## I79_005851 (Glucosidase 2 subunit beta), Cricetulus griseus [G3H697]

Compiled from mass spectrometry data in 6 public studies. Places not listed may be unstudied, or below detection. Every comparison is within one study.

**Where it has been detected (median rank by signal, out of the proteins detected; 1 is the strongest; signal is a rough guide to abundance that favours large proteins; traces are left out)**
* CHO-K1GS cells; no. 180 of 4700 (1 study)
* CHO-K1 cells; no. 300 of 3700 (4 studies, 260 to 330)

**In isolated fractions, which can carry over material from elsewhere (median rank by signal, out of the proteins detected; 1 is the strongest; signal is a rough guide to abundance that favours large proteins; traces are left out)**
* CHO cells, subcellular fractions pooled; no. 290 of 4600 (1 study)
* CHO cells, culture medium; no. 240 of 1400 (1 study)

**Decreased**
* day 7 vs day 3 of fed-batch cultivation — CHO-K1 cells from 2 L bioreactor fed-batch cultivations — 2.1-fold (n=3)